Zea mays ZEAMMB73_Zm00001d022513 (Elongation factor 1-beta)

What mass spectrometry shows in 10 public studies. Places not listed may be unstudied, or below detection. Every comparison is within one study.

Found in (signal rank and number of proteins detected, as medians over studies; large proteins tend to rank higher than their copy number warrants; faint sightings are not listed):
- leaf [#300 of 1500 (3 studies, 140 to 330)]
- root (Zea mays with Herbaspirillum seropedicae) [#270 of 1000 (1 study)]
- root [#340 of 1200 (3 studies, 35 to 460)]
- embryo [#600 of 1700 (1 study)]
- callus [#800 of 1400 (1 study)]

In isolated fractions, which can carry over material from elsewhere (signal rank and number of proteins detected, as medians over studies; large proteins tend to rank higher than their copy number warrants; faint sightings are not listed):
- root, soluble fraction [#6 of 1100 (1 study)]
- root apoplast, apoplastic fluid [#340 of 1200 (1 study)]

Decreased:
- mature zygotic embryos of maize Tuxpeño VS-535 vs immature zygotic embryos of maize Tuxpeño VS-535 | mature embryo vs immature embryo | 1.6-fold (n=3)
- leaves of popcorn inbred line P2 (high nitrogen use efficiency) at V6 stage | low nitrogen (10% N) vs high nitrogen (100% N) | 3.1-fold (n=3)
- leaves of popcorn inbred line L80 (low nitrogen use efficiency) at V6 stage | low nitrogen (10% N) vs high nitrogen (100% N) | 2.2-fold (n=3)
- RuBisCO-depleted leaf extracts of maize inbred B73 | drought (10 days) vs well-watered, in inbred B73 | 2.4-fold (n=3)